# At1g26690 (Transmembrane emp24 domain-containing protein p24delta9) in Arabidopsis thaliana

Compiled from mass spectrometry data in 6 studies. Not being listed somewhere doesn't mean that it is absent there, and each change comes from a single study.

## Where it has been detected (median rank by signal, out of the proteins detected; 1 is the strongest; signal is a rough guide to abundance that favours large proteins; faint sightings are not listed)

  dry seed	no. 1300 of 2800 (1 study)
  seed	no. 2800 of 7800 (1 study)
  mature pollen	no. 2200 of 3700 (1 study)

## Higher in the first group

  Cvi-0 vs Col-0, imbibed seeds, monosomal fraction — seeds of Arabidopsis thaliana accession Cvi-0 vs seeds of Arabidopsis thaliana accession Col-0 — 4.6x (n=3)
  nitrogen starvation vs control with nitrogen, in atg5 knockout — Arabidopsis thaliana plants — 2.1x (n=4)
  nitrogen starvation vs control with nitrogen, in atg7 knockout — Arabidopsis thaliana plants — 14x (n=4)

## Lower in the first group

  imbibed (48 h) vs after-ripened seeds, monosomal fraction — seeds of Arabidopsis thaliana accession Col-0 — 24x (n=3)
  imbibed (48 h) vs freshly harvested seeds, polysomal fraction — seeds of Arabidopsis thaliana accession Col-0 — 5.4x (n=3)
  imbibed (48 h) vs after-ripened seeds, monosomal fraction — seeds of Arabidopsis thaliana accession Cvi-0 — 4x (n=3)
  48 h phosphate resupply vs continued phosphate starvation — shoots of Arabidopsis thaliana seedlings — 5.5x (n=4)
  carbon starvation vs control with carbon, in atg5 knockout — Arabidopsis thaliana plants — 2.2x (n=4)
  carbon starvation vs control with carbon, in atg8 nine-gene mutant — Arabidopsis thaliana plants — 1.8x (n=4)